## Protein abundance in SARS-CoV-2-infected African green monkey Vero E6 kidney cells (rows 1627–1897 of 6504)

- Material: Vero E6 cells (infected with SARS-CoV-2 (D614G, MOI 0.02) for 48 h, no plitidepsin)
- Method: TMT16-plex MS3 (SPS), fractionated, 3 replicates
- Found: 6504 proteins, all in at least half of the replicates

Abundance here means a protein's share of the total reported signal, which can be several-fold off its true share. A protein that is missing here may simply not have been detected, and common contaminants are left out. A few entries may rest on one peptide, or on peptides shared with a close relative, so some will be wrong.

| Gene name | Protein name | Matched species | Share (%) |
| --- | --- | --- | --- |
| CHAF1B | Chromatin assembly factor 1 subunit B | Homo sapiens | 0.012 |
| ACAD11 | Acyl-CoA dehydrogenase family member 11 | Homo sapiens | 0.012 |
| OAS3 | 2'-5'-oligoadenylate synthase 3 | Homo sapiens | 0.012 |
| USP24 | Ubiquitin carboxyl-terminal hydrolase 24 | Homo sapiens | 0.012 |
| PAX8 | Paired box protein Pax-8 | Homo sapiens | 0.012 |
| ATAD1 | Outer mitochondrial transmembrane helix translocase | Homo sapiens | 0.012 |
| PLEKHH2 | Pleckstrin homology domain-containing family H member 2 | Homo sapiens | 0.012 |
| CXADR | Coxsackievirus and adenovirus receptor homolog | Homo sapiens | 0.012 |
| NSD2 | Histone-lysine N-methyltransferase NSD2 | Homo sapiens | 0.012 |
| PSPH | Phosphoserine phosphatase | Homo sapiens | 0.012 |
| RPS27 | Small ribosomal subunit protein eS27 | Homo sapiens | 0.012 |
| SNX3 | Sorting nexin-3 | Homo sapiens | 0.012 |
| YKT6 | Synaptobrevin homolog YKT6 | Homo sapiens | 0.012 |
| NOL10 | Nucleolar protein 10 | Homo sapiens | 0.012 |
| EXOSC10 | Exosome complex component 10 | Homo sapiens | 0.012 |
| CTSL | Procathepsin L | Chlorocebus sabaeus | 0.012 |
| FARP1 | FERM, ARHGEF and pleckstrin domain-containing protein 1 | Pongo abelii | 0.012 |
| MAP3K20 | Mitogen-activated protein kinase kinase kinase 20 | Homo sapiens | 0.012 |
| DCLK1 | Serine/threonine-protein kinase DCLK1 | Homo sapiens | 0.012 |
| LMO7 | LIM domain only protein 7 | Homo sapiens | 0.012 |
| SNW1 | SNW domain-containing protein 1 | Homo sapiens | 0.012 |
| DDX56 | Probable ATP-dependent RNA helicase DDX56 | Homo sapiens | 0.012 |
| NEDD8 | Ubiquitin-like protein NEDD8 | Homo sapiens | 0.012 |
| PNPLA6 | Patatin-like phospholipase domain-containing protein 6 | Homo sapiens | 0.012 |
| SEC24D | Protein transport protein Sec24D | Homo sapiens | 0.012 |
| TM9SF2 | Transmembrane 9 superfamily member 2 | Pongo abelii | 0.012 |
| STAT5B | Signal transducer and activator of transcription 5B | Homo sapiens | 0.012 |
| GPALPP1 | GPALPP motifs-containing protein 1 | Homo sapiens | 0.012 |
| ARFGEF2 | Brefeldin A-inhibited guanine nucleotide-exchange protein 2 | Homo sapiens | 0.012 |
| WBP2 | WW domain-binding protein 2 | Homo sapiens | 0.012 |
| COPS5 | COP9 signalosome complex subunit 5 | Homo sapiens | 0.012 |
| BAG2 | BAG family molecular chaperone regulator 2 | Homo sapiens | 0.012 |
| DKC1 | H/ACA ribonucleoprotein complex subunit DKC1 | Homo sapiens | 0.012 |
| DSP | Desmoplakin | Homo sapiens | 0.012 |
| UTP11 | Probable U3 small nucleolar RNA-associated protein 11 | Homo sapiens | 0.012 |
| EIF6 | Eukaryotic translation initiation factor 6 | Homo sapiens | 0.012 |
| LRP2 | Low-density lipoprotein receptor-related protein 2 | Homo sapiens | 0.012 |
| AGFG1 | Arf-GAP domain and FG repeat-containing protein 1 | Homo sapiens | 0.012 |
| DICER1 | Endoribonuclease Dicer | Homo sapiens | 0.012 |
| RHEB | GTP-binding protein Rheb | Homo sapiens | 0.012 |
| DDX20 | Probable ATP-dependent RNA helicase DDX20 | Homo sapiens | 0.012 |
| GLOD4 | Glyoxalase domain-containing protein 4 | Homo sapiens | 0.012 |
| UBLCP1 | Ubiquitin-like domain-containing CTD phosphatase 1 | Homo sapiens | 0.012 |
| IRGQ | Immunity-related GTPase family Q protein | Homo sapiens | 0.012 |
| ASCC3 | Activating signal cointegrator 1 complex subunit 3 | Homo sapiens | 0.012 |
| SFSWAP | Splicing factor, suppressor of white-apricot homolog | Homo sapiens | 0.012 |
| HMBS | Porphobilinogen deaminase | Homo sapiens | 0.012 |
| SPART | Spartin | Homo sapiens | 0.012 |
| ELMO2 | Engulfment and cell motility protein 2 | Homo sapiens | 0.012 |
| QNG1 | Queuosine 5'-phosphate N-glycosylase/hydrolase | Homo sapiens | 0.012 |
| ANKRD17 | Ankyrin repeat domain-containing protein 17 | Homo sapiens | 0.012 |
| MTX1 | Metaxin-1 | Homo sapiens | 0.012 |
| RABGEF1 | Rab5 GDP/GTP exchange factor | Homo sapiens | 0.012 |
| NIBAN1 | Protein Niban 1 | Homo sapiens | 0.012 |
| STXBP3 | Syntaxin-binding protein 3 | Homo sapiens | 0.012 |
| HIBADH | 3-hydroxyisobutyrate dehydrogenase, mitochondrial | Homo sapiens | 0.012 |
| UPF2 | Regulator of nonsense transcripts 2 | Homo sapiens | 0.012 |
| SBF1 | Myotubularin-related protein 5 | Homo sapiens | 0.012 |
| RFC4 | Replication factor C subunit 4 | Homo sapiens | 0.012 |
| CC2D1A | Coiled-coil and C2 domain-containing protein 1A | Homo sapiens | 0.012 |
| GLO1 | Lactoylglutathione lyase | Macaca fascicularis | 0.012 |
| MECR | Enoyl-[acyl-carrier-protein] reductase, mitochondrial | Homo sapiens | 0.012 |
| PIK3R4 | Phosphoinositide 3-kinase regulatory subunit 4 | Homo sapiens | 0.012 |
| UAP1 | UDP-N-acetylhexosamine pyrophosphorylase | Homo sapiens | 0.012 |
| GALNT7 | N-acetylgalactosaminyltransferase 7 | Pongo abelii | 0.012 |
| STK24 | Serine/threonine-protein kinase 24 | Homo sapiens | 0.012 |
| GOLGA2 | Golgin subfamily A member 2 | Homo sapiens | 0.012 |
| KCMF1 | E3 ubiquitin-protein ligase KCMF1 | Homo sapiens | 0.012 |
| SHC1 | SHC-transforming protein 1 | Pongo abelii | 0.012 |
| MRPL13 | Large ribosomal subunit protein uL13m | Homo sapiens | 0.012 |
| VAC14 | Protein VAC14 homolog | Homo sapiens | 0.012 |
| SMC5 | Structural maintenance of chromosomes protein 5 | Homo sapiens | 0.012 |
| CHMP2A | Charged multivesicular body protein 2a | Homo sapiens | 0.012 |
| PGM3 | Phosphoacetylglucosamine mutase | Homo sapiens | 0.012 |
| SIPA1L3 | Signal-induced proliferation-associated 1-like protein 3 | Homo sapiens | 0.012 |
| COX5A | Cytochrome c oxidase subunit 5A, mitochondrial | Cebuella pygmaea | 0.012 |
| RAB13 | Ras-related protein Rab-13 | Homo sapiens | 0.012 |
| EEF1A2 | Elongation factor 1-alpha 2 | Homo sapiens | 0.011 |
| HDAC1 | Histone deacetylase 1 | Homo sapiens | 0.011 |
| PLCG1 | 1-phosphatidylinositol 4,5-bisphosphate phosphodiesterase gamma-1 | Homo sapiens | 0.011 |
| RAP1B | Ras-related protein Rap-1b | Homo sapiens | 0.011 |
| DDX39A | ATP-dependent RNA helicase DDX39A | Homo sapiens | 0.011 |
| COG1 | Conserved oligomeric Golgi complex subunit 1 | Homo sapiens | 0.011 |
| PKP3 | Plakophilin-3 | Homo sapiens | 0.011 |
| NUDT9 | ADP-ribose pyrophosphatase, mitochondrial | Homo sapiens | 0.011 |
| UBE2D3 | Ubiquitin-conjugating enzyme E2 D3 | Homo sapiens | 0.011 |
| FAM114A2 | Protein FAM114A2 | Homo sapiens | 0.011 |
| RABGAP1 | Rab GTPase-activating protein 1 | Homo sapiens | 0.011 |
| NMRAL1 | NmrA-like family domain-containing protein 1 | Homo sapiens | 0.011 |
| PBDC1 | Protein PBDC1 | Homo sapiens | 0.011 |
| MCM3AP | Germinal-center associated nuclear protein | Homo sapiens | 0.011 |
| PDZD8 | PDZ domain-containing protein 8 | Homo sapiens | 0.011 |
| SRP14 | Signal recognition particle 14 kDa protein | Homo sapiens | 0.011 |
| SGPL1 | Sphingosine-1-phosphate lyase 1 | Homo sapiens | 0.011 |
| XRN1 | 5'-3' exoribonuclease 1 | Homo sapiens | 0.011 |
| GTPBP1 | GTP-binding protein 1 | Homo sapiens | 0.011 |
| PLEKHA2 | Pleckstrin homology domain-containing family A member 2 | Homo sapiens | 0.011 |
| NT5DC3 | 5'-nucleotidase domain-containing protein 3 | Homo sapiens | 0.011 |
| HPCAL1 | Hippocalcin-like protein 1 | Homo sapiens | 0.011 |
| TRAPPC11 | Trafficking protein particle complex subunit 11 | Homo sapiens | 0.011 |
| LBR | Delta(14)-sterol reductase LBR | Homo sapiens | 0.011 |
| IMPA1 | Inositol monophosphatase 1 | Pongo abelii | 0.011 |
| NOP14 | Nucleolar protein 14 | Homo sapiens | 0.011 |
| ASH2L | Set1/Ash2 histone methyltransferase complex subunit ASH2 | Homo sapiens | 0.011 |
| ARMC8 | Armadillo repeat-containing protein 8 | Homo sapiens | 0.011 |
| CDK6 | Cyclin-dependent kinase 6 | Homo sapiens | 0.011 |
| GPATCH8 | G patch domain-containing protein 8 | Homo sapiens | 0.011 |
| STRN | Striatin | Homo sapiens | 0.011 |
| EHD4 | EH domain-containing protein 4 | Homo sapiens | 0.011 |
| CRKL | Crk-like protein | Homo sapiens | 0.011 |
| SYNJ2BP | Synaptojanin-2-binding protein | Homo sapiens | 0.011 |
| DDTL/DDT | D-dopachrome decarboxylase-like protein | Homo sapiens | 0.011 |
| PPP2R5D | Serine/threonine-protein phosphatase 2A 56 kDa regulatory subunit delta isoform | Homo sapiens | 0.011 |
| CNN2 | Calponin-2 | Homo sapiens | 0.011 |
| WDR35 | WD repeat-containing protein 35 | Homo sapiens | 0.011 |
| SLC25A12 | Electrogenic aspartate/glutamate antiporter SLC25A12, mitochondrial | Homo sapiens | 0.011 |
| KLC2 | Kinesin light chain 2 | Homo sapiens | 0.011 |
| EXOC7 | Exocyst complex component 7 | Homo sapiens | 0.011 |
| U2AF1 | Splicing factor U2AF 35 kDa subunit | Homo sapiens | 0.011 |
| MPHOSPH10 | U3 small nucleolar ribonucleoprotein protein MPP10 | Homo sapiens | 0.011 |
| SNTB2 | Beta-2-syntrophin | Homo sapiens | 0.011 |
| SACS | Sacsin | Homo sapiens | 0.011 |
| OSBPL1A | Oxysterol-binding protein-related protein 1 | Homo sapiens | 0.011 |
| USP10 | Ubiquitin carboxyl-terminal hydrolase 10 | Homo sapiens | 0.011 |
| GSTP1 | Glutathione S-transferase P | Macaca mulatta | 0.011 |
| G3BP2 | Ras GTPase-activating protein-binding protein 2 | Homo sapiens | 0.011 |
| VPS39 | Vam6/Vps39-like protein | Homo sapiens | 0.011 |
| CDC23 | Cell division cycle protein 23 homolog | Homo sapiens | 0.011 |
| MAP2 | Microtubule-associated protein 2 | Homo sapiens | 0.011 |
| TIMM50 | Mitochondrial import inner membrane translocase subunit TIM50 | Pongo abelii | 0.011 |
| SH3GLB1 | Endophilin-B1 | Homo sapiens | 0.011 |
| PPCS | Phosphopantothenate--cysteine ligase | Homo sapiens | 0.011 |
| RPL34 | Large ribosomal subunit protein eL34 | Homo sapiens | 0.011 |
| BICD2 | Protein bicaudal D homolog 2 | Homo sapiens | 0.011 |
| SLC2A1 | Solute carrier family 2, facilitated glucose transporter member 1 | Homo sapiens | 0.011 |
| ACAP2 | Arf-GAP with coiled-coil, ANK repeat and PH domain-containing protein 2 | Homo sapiens | 0.011 |
| HDGFL2 | Hepatoma-derived growth factor-related protein 2 | Homo sapiens | 0.011 |
| SEC22B | Vesicle-trafficking protein SEC22b | Homo sapiens | 0.011 |
| NIT2 | Omega-amidase NIT2 | Pongo abelii | 0.011 |
| MCU | Calcium uniporter protein, mitochondrial | Homo sapiens | 0.011 |
| RABGGTA | Geranylgeranyl transferase type-2 subunit alpha | Homo sapiens | 0.011 |
| SNRNP40 | U5 small nuclear ribonucleoprotein 40 kDa protein | Homo sapiens | 0.011 |
| TRIP13 | Pachytene checkpoint protein 2 homolog | Homo sapiens | 0.011 |
| STAT6 | Signal transducer and activator of transcription 6 | Homo sapiens | 0.011 |
| PTCD2 | Pentatricopeptide repeat-containing protein 2, mitochondrial | Homo sapiens | 0.011 |
| NME1 | Nucleoside diphosphate kinase A | Homo sapiens | 0.011 |
| HOOK3 | Protein Hook homolog 3 | Homo sapiens | 0.011 |
| XYLB | Xylulose kinase | Homo sapiens | 0.011 |
| COG4 | Conserved oligomeric Golgi complex subunit 4 | Pongo abelii | 0.011 |
| BOD1L1 | Biorientation of chromosomes in cell division protein 1-like 1 | Homo sapiens | 0.011 |
| GNAI2 | Guanine nucleotide-binding protein G(i) subunit alpha-2 | Homo sapiens | 0.011 |
| POLD2 | DNA polymerase delta subunit 2 | Homo sapiens | 0.011 |
| UCHL3 | Ubiquitin carboxyl-terminal hydrolase isozyme L3 | Homo sapiens | 0.011 |
| ATP6V1E1 | V-type proton ATPase subunit E 1 | Homo sapiens | 0.011 |
| CDC16 | Cell division cycle protein 16 homolog | Homo sapiens | 0.011 |
| ACTR1A | Alpha-centractin | Homo sapiens | 0.011 |
| CRNKL1 | Crooked neck-like protein 1 | Homo sapiens | 0.011 |
| PKD2 | Polycystin-2 | Homo sapiens | 0.011 |
| CLPTM1 | Putative lipid scramblase CLPTM1 | Homo sapiens | 0.011 |
| RPL14 | Large ribosomal subunit protein eL14 | Homo sapiens | 0.011 |
| CTSD | Cathepsin D | Homo sapiens | 0.011 |
| PRKAR2A | cAMP-dependent protein kinase type II-alpha regulatory subunit | Homo sapiens | 0.011 |
| ACOT9 | Acyl-coenzyme A thioesterase 9, mitochondrial | Homo sapiens | 0.011 |
| DDX52 | Probable ATP-dependent RNA helicase DDX52 | Homo sapiens | 0.011 |
| NDUFAF7 | Protein arginine methyltransferase NDUFAF7, mitochondrial | Homo sapiens | 0.011 |
| WDR44 | WD repeat-containing protein 44 | Homo sapiens | 0.011 |
| RPAP3 | RNA polymerase II-associated protein 3 | Homo sapiens | 0.011 |
| SRPRB | Signal recognition particle receptor subunit beta | Homo sapiens | 0.011 |
| NEDD4 | E3 ubiquitin-protein ligase NEDD4 | Homo sapiens | 0.011 |
| GLRX5 | Glutaredoxin-related protein 5, mitochondrial | Homo sapiens | 0.011 |
| P3H1 | Prolyl 3-hydroxylase 1 | Homo sapiens | 0.011 |
| PPP1R10 | Serine/threonine-protein phosphatase 1 regulatory subunit 10 | Macaca mulatta | 0.011 |
| STOML2 | Stomatin-like protein 2, mitochondrial | Homo sapiens | 0.011 |
| P4HA2 | Prolyl 4-hydroxylase subunit alpha-2 | Homo sapiens | 0.011 |
| NT5C3A | Cytosolic 5'-nucleotidase 3A | Homo sapiens | 0.011 |
| UTP18 | U3 small nucleolar RNA-associated protein 18 homolog | Homo sapiens | 0.011 |
| PFDN4 | Prefoldin subunit 4 | Homo sapiens | 0.011 |
| POLR3A | DNA-directed RNA polymerase III subunit RPC1 | Homo sapiens | 0.011 |
| RHOC | Rho-related GTP-binding protein RhoC | Homo sapiens | 0.011 |
| STK4 | Serine/threonine-protein kinase 4 | Chlorocebus sabaeus | 0.011 |
| MYEF2 | Myelin expression factor 2 | Homo sapiens | 0.011 |
| CNOT9 | CCR4-NOT transcription complex subunit 9 | Macaca fascicularis | 0.011 |
| CSTF2 | Cleavage stimulation factor subunit 2 | Homo sapiens | 0.011 |
| SURF2 | Surfeit locus protein 2 | Homo sapiens | 0.011 |
| ATP11A | Phospholipid-transporting ATPase IH | Homo sapiens | 0.011 |
| RABEP1 | Rab GTPase-binding effector protein 1 | Homo sapiens | 0.011 |
| PAPSS2 | Bifunctional 3'-phosphoadenosine 5'-phosphosulfate synthase 2 | Homo sapiens | 0.011 |
| LAMC1 | Laminin subunit gamma-1 | Homo sapiens | 0.011 |
| PTBP3 | Polypyrimidine tract-binding protein 3 | Homo sapiens | 0.011 |
| LNPEP | Leucyl-cystinyl aminopeptidase | Homo sapiens | 0.011 |
| PCF11 | Pre-mRNA cleavage complex 2 protein Pcf11 | Homo sapiens | 0.011 |
| CCDC47 | PAT complex subunit CCDC47 | Homo sapiens | 0.011 |
| WWC2 | Protein WWC2 | Homo sapiens | 0.011 |
| HERC4 | Probable E3 ubiquitin-protein ligase HERC4 | Homo sapiens | 0.011 |
| BROX | BRO1 domain-containing protein BROX | Homo sapiens | 0.011 |
| AAK1 | AP2-associated protein kinase 1 | Homo sapiens | 0.011 |
| RICTOR | Rapamycin-insensitive companion of mTOR | Homo sapiens | 0.011 |
| TRMT1 | tRNA (guanine(26)-N(2))-dimethyltransferase | Homo sapiens | 0.011 |
| CTR9 | RNA polymerase-associated protein CTR9 homolog | Homo sapiens | 0.011 |
| DDX54 | ATP-dependent RNA helicase DDX54 | Homo sapiens | 0.011 |
| UBE3C | Ubiquitin-protein ligase E3C | Homo sapiens | 0.011 |
| SLC4A7 | Sodium bicarbonate cotransporter 3 | Homo sapiens | 0.011 |
| BAG3 | BAG family molecular chaperone regulator 3 | Homo sapiens | 0.011 |
| RBM12B | RNA-binding protein 12B | Homo sapiens | 0.011 |
| MYCBP | c-Myc-binding protein | Homo sapiens | 0.011 |
| Ndrg1 | Protein NDRG1 | Macaca fascicularis | 0.011 |
| TRIM25 | E3 ubiquitin/ISG15 ligase TRIM25 | Homo sapiens | 0.011 |
| GCC1 | GRIP and coiled-coil domain-containing protein 1 | Homo sapiens | 0.01 |
| GMDS | GDP-mannose 4,6 dehydratase | Homo sapiens | 0.01 |
| AUP1 | Lipid droplet-regulating VLDL assembly factor AUP1 | Homo sapiens | 0.01 |
| SNAP23 | Synaptosomal-associated protein 23 | Homo sapiens | 0.01 |
| COG3 | Conserved oligomeric Golgi complex subunit 3 | Homo sapiens | 0.01 |
| LIN7C | Protein lin-7 homolog C | Homo sapiens | 0.01 |
| FKBP2 | Peptidyl-prolyl cis-trans isomerase FKBP2 | Homo sapiens | 0.01 |
| VPS26A | Vacuolar protein sorting-associated protein 26A | Homo sapiens | 0.01 |
| TIMM9 | Mitochondrial import inner membrane translocase subunit Tim9 | Homo sapiens | 0.01 |
| RAB5B | Ras-related protein Rab-5B | Homo sapiens | 0.01 |
| SLC25A13 | Electrogenic aspartate/glutamate antiporter SLC25A13, mitochondrial | Homo sapiens | 0.01 |
| POLR2H | DNA-directed RNA polymerases I, II, and III subunit RPABC3 | Homo sapiens | 0.01 |
| MET | Hepatocyte growth factor receptor | Chlorocebus sabaeus | 0.01 |
| WDR43 | WD repeat-containing protein 43 | Homo sapiens | 0.01 |
| SMG8 | Nonsense-mediated mRNA decay factor SMG8 | Homo sapiens | 0.01 |
| CDV3 | Protein CDV3 homolog | Homo sapiens | 0.01 |
| SH3PXD2B | SH3 and PX domain-containing protein 2B | Homo sapiens | 0.01 |
| ATAD3A | ATPase family AAA domain-containing protein 3A | Homo sapiens | 0.01 |
| MAP1S | Microtubule-associated protein 1S | Homo sapiens | 0.01 |
| HNRNPAB | Heterogeneous nuclear ribonucleoprotein A/B | Homo sapiens | 0.01 |
| RSU1 | Ras suppressor protein 1 | Homo sapiens | 0.01 |
| TUBB6 | Tubulin beta-6 chain | Homo sapiens | 0.01 |
| SNX8 | Sorting nexin-8 | Homo sapiens | 0.01 |
| ANAPC2 | Anaphase-promoting complex subunit 2 | Homo sapiens | 0.01 |
| PNO1 | RNA-binding protein PNO1 | Homo sapiens | 0.01 |
| COPG2 | Coatomer subunit gamma-2 | Homo sapiens | 0.01 |
| UNK | RING finger protein unkempt homolog | Homo sapiens | 0.01 |
| DIDO1 | Death-inducer obliterator 1 | Homo sapiens | 0.01 |
| HTATSF1 | 17S U2 SnRNP complex component HTATSF1 | Homo sapiens | 0.01 |
| ATP5IF1 | ATPase inhibitor, mitochondrial | Homo sapiens | 0.01 |
| VGF | Neurosecretory protein VGF | Homo sapiens | 0.01 |
| DIAPH2 | Protein diaphanous homolog 2 | Homo sapiens | 0.01 |
| NUP88 | Nuclear pore complex protein Nup88 | Homo sapiens | 0.01 |
| OTUD4 | OTU domain-containing protein 4 | Homo sapiens | 0.01 |
| WIPF2 | WAS/WASL-interacting protein family member 2 | Homo sapiens | 0.01 |
| CHMP4B | Charged multivesicular body protein 4b | Homo sapiens | 0.01 |
| UBA3 | NEDD8-activating enzyme E1 catalytic subunit | Homo sapiens | 0.01 |
| NAV3 | Neuron navigator 3 | Homo sapiens | 0.01 |
| MICU1 | Calcium uptake protein 1, mitochondrial | Macaca fascicularis | 0.01 |
| JUP | Junction plakoglobin | Homo sapiens | 0.01 |
| KIRREL1 | Kin of IRRE-like protein 1 | Homo sapiens | 0.01 |
| GSTCD | Glutathione S-transferase C-terminal domain-containing protein | Macaca fascicularis | 0.01 |
| GLDC | Glycine dehydrogenase (decarboxylating), mitochondrial | Homo sapiens | 0.01 |
| SRSF11 | Serine/arginine-rich splicing factor 11 | Homo sapiens | 0.01 |
| GATAD2B | Transcriptional repressor p66-beta | Homo sapiens | 0.01 |
| SNRPA1 | U2 small nuclear ribonucleoprotein A' | Homo sapiens | 0.01 |
| PTPN14 | Tyrosine-protein phosphatase non-receptor type 14 | Homo sapiens | 0.01 |
| ALDH5A1 | Succinate-semialdehyde dehydrogenase, mitochondrial | Hylobates lar | 0.01 |
| MRPS25 | Small ribosomal subunit protein mS25 | Homo sapiens | 0.01 |
| MRPS18A | Large ribosomal subunit protein mL66 | Homo sapiens | 0.01 |
| PREB | Guanine nucleotide-exchange factor SEC12 | Homo sapiens | 0.01 |
| LRRFIP2 | Leucine-rich repeat flightless-interacting protein 2 | Homo sapiens | 0.01 |
| PPP1R2B/PPP1R2 | Protein phosphatase inhibitor 2 family member B | Homo sapiens | 0.01 |
| ARHGEF28 | Rho guanine nucleotide exchange factor 28 | Homo sapiens | 0.01 |
| ARL3 | ADP-ribosylation factor-like protein 3 | Homo sapiens | 0.01 |
| NUMB | Protein numb homolog | Homo sapiens | 0.01 |
| AP3B2 | AP-3 complex subunit beta-2 | Homo sapiens | 0.01 |
| DARS2 | Aspartate--tRNA ligase, mitochondrial | Homo sapiens | 0.01 |
| AGRN | Agrin | Homo sapiens | 0.01 |
| C9orf78 | Splicing factor C9orf78 | Homo sapiens | 0.01 |
| CC2D1B | Coiled-coil and C2 domain-containing protein 1B | Homo sapiens | 0.01 |
| NCLN | BOS complex subunit NCLN | Homo sapiens | 0.01 |
| PRDX2 | Peroxiredoxin-2 | Homo sapiens | 0.01 |
| VPS4A | Vacuolar protein sorting-associated protein 4A | Homo sapiens | 0.01 |